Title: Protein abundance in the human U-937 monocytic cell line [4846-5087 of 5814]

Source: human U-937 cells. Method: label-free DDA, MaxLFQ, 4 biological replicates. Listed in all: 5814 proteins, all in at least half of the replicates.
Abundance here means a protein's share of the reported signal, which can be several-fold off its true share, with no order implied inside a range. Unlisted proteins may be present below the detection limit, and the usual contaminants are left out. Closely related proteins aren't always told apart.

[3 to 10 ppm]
ABHD17B (Alpha/beta hydrolase domain-containing protein 17B) [Q5VST6]
ACBD5 (Acyl-CoA-binding domain-containing protein 5) [Q5T8D3]
AGAP2 (Arf-GAP with GTPase, ANK repeat and PH domain-containing protein 2) [Q99490]
AGO1 (Protein argonaute-1) [Q9UL18]
ALG2 (Alpha-1,3/1,6-mannosyltransferase ALG2) [Q9H553]
ALG3 (Dol-P-Man:Man(5)GlcNAc(2)-PP-Dol alpha-1,3-mannosyltransferase) [Q92685]
ALG6 (Dolichyl pyrophosphate Man9GlcNAc2 alpha-1,3-glucosyltransferase) [Q9Y672]
ANAPC10 (Anaphase-promoting complex subunit 10) [Q9UM13]
ANKRD52 (Serine/threonine-protein phosphatase 6 regulatory ankyrin repeat subunit C) [Q8NB46]
APTX (Aprataxin) [Q7Z2E3]
ARHGEF40 (Rho guanine nucleotide exchange factor 40) [Q8TER5]
ARL14EP (ARL14 effector protein) [Q8N8R7]
ARNT (Aryl hydrocarbon receptor nuclear translocator) [P27540]
ATF6B (Cyclic AMP-dependent transcription factor ATF-6 beta) [Q99941]
ATG16L1 (Autophagy-related protein 16-1) [Q676U5]
ATG5 (Autophagy protein 5) [Q9H1Y0]
ATG9A (Autophagy-related protein 9A) [Q7Z3C6]
ATXN3 (Ataxin-3) [P54252]
B3GALT6 (Beta-1,3-galactosyltransferase 6) [Q96L58]
B3GNT2 (N-acetyllactosaminide beta-1,3-N-acetylglucosaminyltransferase 2) [Q9NY97]
BCOR (BCL-6 corepressor) [Q6W2J9]
BLOC1S1 (Biogenesis of lysosome-related organelles complex 1 subunit 1) [P78537]
BORCS6 (BLOC-1-related complex subunit 6) [Q96GS4]
C19orf47 (Uncharacterized protein C19orf47) [Q8N9M1]
C9orf40 (Uncharacterized protein C9orf40) [Q8IXQ3]
CAMK1D (Calcium/calmodulin-dependent protein kinase type 1D) [Q8IU85]
CAMK2D (Calcium/calmodulin-dependent protein kinase type II subunit delta) [Q13557]
CARNMT1 (Carnosine N-methyltransferase) [Q8N4J0]
CBFA2T3 (Protein CBFA2T3) [O75081]
CBX8 (Chromobox protein homolog 8) [Q9HC52]
CDC26 (Anaphase-promoting complex subunit CDC26) [Q8NHZ8]
CDC37L1 (Hsp90 co-chaperone Cdc37-like 1) [Q7L3B6]
CDCA7L (Cell division cycle-associated 7-like protein) [Q96GN5]
CDK5RAP2 (CDK5 regulatory subunit-associated protein 2) [Q96SN8]
CDYL (Chromodomain Y-like protein) [Q9Y232]
CENPH (Centromere protein H) [Q9H3R5]
CENPN (Centromere protein N) [Q96H22]
CEP250 (Centrosome-associated protein CEP250) [Q9BV73]
CGAS (Cyclic GMP-AMP synthase) [Q8N884]
CHI3L1 (Chitinase-3-like protein 1) [P36222]
CLN3 (Battenin) [Q13286]
CMC2 (COX assembly mitochondrial protein 2 homolog) [Q9NRP2]
COQ6 (Ubiquinone biosynthesis monooxygenase COQ6, mitochondrial) [Q9Y2Z9]
CPQ (Carboxypeptidase Q) [Q9Y646]
CWF19L2 (CWF19-like protein 2) [Q2TBE0]
CYBRD1 (Plasma membrane ascorbate-dependent reductase CYBRD1) [Q53TN4]
CYFIP2 (Cytoplasmic FMR1-interacting protein 2) [Q96F07]
CYP20A1 (Cytochrome P450 20A1) [Q6UW02]
DCP1B (mRNA-decapping enzyme 1B) [Q8IZD4]
DLGAP4 (Disks large-associated protein 4) [Q9Y2H0]
DROSHA (Ribonuclease 3) [Q9NRR4]
EAF1 (ELL-associated factor 1) [Q96JC9]
EGLN1 (Egl nine homolog 1) [Q9GZT9]
EHBP1L1 (EH domain-binding protein 1-like protein 1) [Q8N3D4]
EIF4EBP2 (Eukaryotic translation initiation factor 4E-binding protein 2) [Q13542]
ELMOD2 (ELMO domain-containing protein 2) [Q8IZ81]
ELOVL1 (Very long chain fatty acid elongase 1) [Q9BW60]
ELP6 (Elongator complex protein 6) [Q0PNE2]
EP300 (Histone acetyltransferase p300) [Q09472]
ESS2 (Splicing factor ESS-2 homolog) [Q96DF8]
EXOG (Nuclease EXOG, mitochondrial) [Q9Y2C4]
FAM118B (Protein FAM118B) [Q9BPY3]
FAM3A (Protein FAM3A) [P98173]
FARS2 (Phenylalanine--tRNA ligase, mitochondrial) [O95363]
FCHO1 (F-BAR domain only protein 1) [O14526]
FGD4 (FYVE, RhoGEF and PH domain-containing protein 4) [Q96M96]
FSAF1 (40S small subunit processome assembly factor 1) [Q8NDD1]
GHDC (GH3 domain-containing protein) [Q8N2G8]
GMEB1 (Glucocorticoid modulatory element-binding protein 1) [Q9Y692]
GPAT4 (Glycerol-3-phosphate acyltransferase 4) [Q86UL3]
GPN3 (GPN-loop GTPase 3) [Q9UHW5]
GPSM3 (G-protein-signaling modulator 3) [Q9Y4H4]
GSE1 (Genetic suppressor element 1) [Q14687]
GTF3A (Transcription factor IIIA) [Q92664]
GTPBP6 (Putative GTP-binding protein 6) [O43824]
HAUS5 (HAUS augmin-like complex subunit 5) [O94927]
HELZ (Probable helicase with zinc finger domain) [P42694]
HIF1AN (Hypoxia-inducible factor 1-alpha inhibitor) [Q9NWT6]
HNMT (Histamine N-methyltransferase) [P50135]
HOXA10 (Homeobox protein Hox-A10) [P31260]
HOXA13 (Homeobox protein Hox-A13) [P31271]
ICAM2 (Intercellular adhesion molecule 2) [P13598]
IRAG2 (Inositol 1,4,5-triphosphate receptor associated 2) [Q12912]
KANSL3 (KAT8 regulatory NSL complex subunit 3) [Q9P2N6]
KCTD5 (BTB/POZ domain-containing protein KCTD5) [Q9NXV2]
KDM2B (Lysine-specific demethylase 2B) [Q8NHM5]
KLC2 (Kinesin light chain 2) [Q9H0B6]
KLF16 (Krueppel-like factor 16) [Q9BXK1]
KMT2B (Histone-lysine N-methyltransferase 2B) [Q9UMN6]
LAMC1 (Laminin subunit gamma-1) [P11047]
LAMTOR4 (Ragulator complex protein LAMTOR4) [Q0VGL1]
LENG8 (Leukocyte receptor cluster member 8) [Q96PV6]
LRP8 (Low-density lipoprotein receptor-related protein 8) [Q14114]
LST1 (Leukocyte-specific transcript 1 protein) [O00453]
MAD2L1BP (MAD2L1-binding protein) [Q15013]
MAD2L2 (Mitotic spindle assembly checkpoint protein MAD2B) [Q9UI95]
MAN2A2 (Alpha-mannosidase 2x) [P49641]
MAP4K1 (Mitogen-activated protein kinase kinase kinase kinase 1) [Q92918]
MAPK8/MAPK10 (Mitogen-activated protein kinase 8) [P45983]
MAU2 (MAU2 chromatid cohesion factor homolog) [Q9Y6X3]
MCAT (Malonyl-CoA-acyl carrier protein transacylase, mitochondrial) [Q8IVS2]
MED28 (Mediator of RNA polymerase II transcription subunit 28) [Q9H204]
MED6 (Mediator of RNA polymerase II transcription subunit 6) [O75586]
METAP1D (Methionine aminopeptidase 1D, mitochondrial) [Q6UB28]
MGA (MAX gene-associated protein) [Q8IWI9]
MGAT5 (Alpha-1,6-mannosylglycoprotein 6-beta-N-acetylglucosaminyltransferase A) [Q09328]
MICOS10 (MICOS complex subunit MIC10) [Q5TGZ0]
MICU2 (Calcium uptake protein 2, mitochondrial) [Q8IYU8]
MIEF1 (Mitochondrial dynamics protein MIEF1) [Q9NQG6]
MIEN1 (Migration and invasion enhancer 1) [Q9BRT3]
MKNK1 (MAP kinase-interacting serine/threonine-protein kinase 1) [Q9BUB5]
MLF2 (Myeloid leukemia factor 2) [Q15773]
MPRIP (Myosin phosphatase Rho-interacting protein) [Q6WCQ1]
MRPL32 (Large ribosomal subunit protein bL32m) [Q9BYC8]
MRPL33 (Large ribosomal subunit protein bL33m) [O75394]
MRPL55 (Large ribosomal subunit protein mL55) [Q7Z7F7]
MRPS33 (Small ribosomal subunit protein mS33) [Q9Y291]
MT-CYB (Cytochrome b) [P00156]
MTHFSD (Methenyltetrahydrofolate synthase domain-containing protein) [Q2M296]
MTRES1 (Mitochondrial transcription rescue factor 1) [Q9P0P8]
MYADM (Myeloid-associated differentiation marker) [Q96S97]
MYL6B (Myosin light chain 6B) [P14649]
MZT2A (Mitotic-spindle organizing protein 2A) [Q6P582]
NAA38 (N-alpha-acetyltransferase 38, NatC auxiliary subunit) [Q9BRA0]
NAGPA (N-acetylglucosamine-1-phosphodiester alpha-N-acetylglucosaminidase) [Q9UK23]
NARF (Nuclear prelamin A recognition factor) [Q9UHQ1]
NCK2 (Cytoplasmic protein NCK2) [O43639]
NCS1 (Neuronal calcium sensor 1) [P62166]
NECTIN2 (Nectin-2) [Q92692]
NFATC3 (Nuclear factor of activated T-cells, cytoplasmic 3) [Q12968]
NME7 (Nucleoside diphosphate kinase homolog 7) [Q9Y5B8]
NOMO1 (BOS complex subunit NOMO1) [Q15155]
NRAS (GTPase NRas) [P01111]
NRF1 (Nuclear respiratory factor 1) [Q16656]
NSL1 (Kinetochore-associated protein NSL1 homolog) [Q96IY1]
NT5DC3 (5'-nucleotidase domain-containing protein 3) [Q86UY8]
NXF3 (Nuclear RNA export factor 3) [Q9H4D5]
OIP5 (Protein Mis18-beta) [O43482]
OSBPL11 (Oxysterol-binding protein-related protein 11) [Q9BXB4]
OSBPL1A (Oxysterol-binding protein-related protein 1) [Q9BXW6]
OSGEPL1 (tRNA N6-adenosine threonylcarbamoyltransferase, mitochondrial) [Q9H4B0]
OXSM (3-oxoacyl-[acyl-carrier-protein] synthase, mitochondrial) [Q9NWU1]
PAG1 (Phosphoprotein associated with glycosphingolipid-enriched microdomains 1) [Q9NWQ8]
PARG (Poly(ADP-ribose) glycohydrolase) [Q86W56]
PARP2 (Poly [ADP-ribose] polymerase 2) [Q9UGN5]
PHACTR4 (Phosphatase and actin regulator 4) [Q8IZ21]
PHYH (Phytanoyl-CoA dioxygenase, peroxisomal) [O14832]
PIK3C2A (Phosphatidylinositol 4-phosphate 3-kinase C2 domain-containing subunit alpha) [O00443]
PKMYT1 (Membrane-associated tyrosine- and threonine-specific cdc2-inhibitory kinase) [Q99640]
POLG2 (DNA polymerase subunit gamma-2) [Q9UHN1]
POLR3F (DNA-directed RNA polymerase III subunit RPC6) [Q9H1D9]
POMK (Protein O-mannose kinase) [Q9H5K3]
PPP1R12C (Protein phosphatase 1 regulatory subunit 12C) [Q9BZL4]
PPP2CB (Serine/threonine-protein phosphatase 2A catalytic subunit beta isoform) [P62714]
PRUNE1 (Exopolyphosphatase PRUNE1) [Q86TP1]
PUS10 (tRNA pseudouridine synthase Pus10) [Q3MIT2]
RAB11FIP5 (Rab11 family-interacting protein 5) [Q9BXF6]
RAB24 (Ras-related protein Rab-24) [Q969Q5]
RAD1 (Cell cycle checkpoint protein RAD1) [O60671]
RAD51AP1 (RAD51-associated protein 1) [Q96B01]
RAD54B (DNA repair and recombination protein RAD54B) [Q9Y620]
RAD54L2 (Helicase ARIP4) [Q9Y4B4]
RAP1GAP2 (Rap1 GTPase-activating protein 2) [Q684P5]
RBM45 (RNA-binding protein 45) [Q8IUH3]
RFLNB (Refilin-B) [Q8N5W9]
RIN3 (Ras and Rab interactor 3) [Q8TB24]
RNF169 (E3 ubiquitin-protein ligase RNF169) [Q8NCN4]
RNF5 (E3 ubiquitin-protein ligase RNF5) [Q99942]
RRM2B (Ribonucleoside-diphosphate reductase subunit M2 B) [Q7LG56]
SATB2 (DNA-binding protein SATB2) [Q9UPW6]
SCNM1 (Sodium channel modifier 1) [Q9BWG6]
SCRIB (Protein scribble homolog) [Q14160]
SDSL (Serine dehydratase-like) [Q96GA7]
SELENOS (Selenoprotein S) [Q9BQE4]
SEMA4A (Semaphorin-4A) [Q9H3S1]
SERINC1 (Serine incorporator 1) [Q9NRX5]
SETX (Probable helicase senataxin) [Q7Z333]
SGPL1 (Sphingosine-1-phosphate lyase 1) [O95470]
SIGLEC7 (Sialic acid-binding Ig-like lectin 7) [Q9Y286]
SIGMAR1 (Sigma non-opioid intracellular receptor 1) [Q99720]
SLC25A40 (Mitochondrial glutathione transporter SLC25A40) [Q8TBP6]
SLC26A6 (Solute carrier family 26 member 6) [Q9BXS9]
SLC2A5 (Solute carrier family 2, facilitated glucose transporter member 5) [P22732]
SLC35E1 (Solute carrier family 35 member E1) [Q96K37]
SLC38A1 (Sodium-coupled neutral amino acid symporter 1) [Q9H2H9]
SLC43A1 (Large neutral amino acids transporter small subunit 3) [O75387]
SLC66A2 (Solute carrier family 66 member 2) [Q8N2U9]
SMYD2 (N-lysine methyltransferase SMYD2) [Q9NRG4]
SNX15 (Sorting nexin-15) [Q9NRS6]
SOWAHD (Ankyrin repeat domain-containing protein SOWAHD) [A6NJG2]
SPINDOC (Spindlin interactor and repressor of chromatin-binding protein) [Q9BUA3]
SPRYD7 (SPRY domain-containing protein 7) [Q5W111]
ST3GAL1 (CMP-N-acetylneuraminate-beta-galactosamide-alpha-2,3-sialyltransferase 1) [Q11201]
STAMBPL1 (AMSH-like protease) [Q96FJ0]
STARD3NL (STARD3 N-terminal-like protein) [O95772]
STAT2 (Signal transducer and activator of transcription 2) [P52630]
STK17B (Serine/threonine-protein kinase 17B) [O94768]
STX6 (Syntaxin-6) [O43752]
TAF1 (Transcription initiation factor TFIID subunit 1) [P21675]
TAF9 (Transcription initiation factor TFIID subunit 9) [Q16594]
TARBP2 (RISC-loading complex subunit TARBP2) [Q15633]
TEX30 (Testis-expressed protein 30) [Q5JUR7]
THAP12 (52 kDa repressor of the inhibitor of the protein kinase) [O43422]
THEM4 (Acyl-coenzyme A thioesterase THEM4) [Q5T1C6]
THEMIS2 (Protein THEMIS2) [Q5TEJ8]
TMEM59 (Transmembrane protein 59) [Q9BXS4]
TMEM65 (Transmembrane protein 65) [Q6PI78]
TMUB1 (Transmembrane and ubiquitin-like domain-containing protein 1) [Q9BVT8]
TNIP1 (TNFAIP3-interacting protein 1) [Q15025]
TNRC6B (Trinucleotide repeat-containing gene 6B protein) [Q9UPQ9]
TOMM6 (Mitochondrial import receptor subunit TOM6 homolog) [Q96B49]
TOP3A (DNA topoisomerase 3-alpha) [Q13472]
TP53 (Cellular tumor antigen p53) [P04637]
TP53BP2 (Apoptosis-stimulating of p53 protein 2) [Q13625]
TPMT (Thiopurine S-methyltransferase) [P51580]
TRADD (Tumor necrosis factor receptor type 1-associated DEATH domain protein) [Q15628]
TRAPPC9 (Trafficking protein particle complex subunit 9) [Q96Q05]
TRIM27 (Zinc finger protein RFP) [P14373]
TRNAU1AP (tRNA selenocysteine 1-associated protein 1) [Q9NX07]
TTC33 (Tetratricopeptide repeat protein 33) [Q6PID6]
TTC5 (Tetratricopeptide repeat protein 5) [Q8N0Z6]
TTYH3 (Protein tweety homolog 3) [Q9C0H2]
TWNK (Twinkle mtDNA helicase) [Q96RR1]
UNK (RING finger protein unkempt homolog) [Q9C0B0]
UQCC1 (Ubiquinol-cytochrome c reductase complex assembly factor 1) [Q9NVA1]
VMP1 (Vacuole membrane protein 1) [Q96GC9]
VPS26C (Vacuolar protein sorting-associated protein 26C) [O14972]
VRK3 (Serine/threonine-protein kinase VRK3) [Q8IV63]
WBP2 (WW domain-binding protein 2) [Q969T9]
WDR83 (WD repeat domain-containing protein 83) [Q9BRX9]
YIF1B (Protein YIF1B) [Q5BJH7]
YOD1 (Ubiquitin thioesterase OTU1) [Q5VVQ6]
YY1AP1 (YY1-associated protein 1) [Q9H869]
ZCCHC9 (Zinc finger CCHC domain-containing protein 9) [Q8N567]
ZMYND11 (Zinc finger MYND domain-containing protein 11) [Q15326]
ZNF275 (Zinc finger protein 275) [Q9NSD4]
ZNF384 (Zinc finger protein 384) [Q8TF68]
ZNF593 (Zinc finger protein 593) [O00488]
ZNF644 (Zinc finger protein 644) [Q9H582]
ZNF800 (Zinc finger protein 800) [Q2TB10]
ZNHIT2 (Zinc finger HIT domain-containing protein 2) [Q9UHR6]
ZNHIT3 (Zinc finger HIT domain-containing protein 3) [Q15649]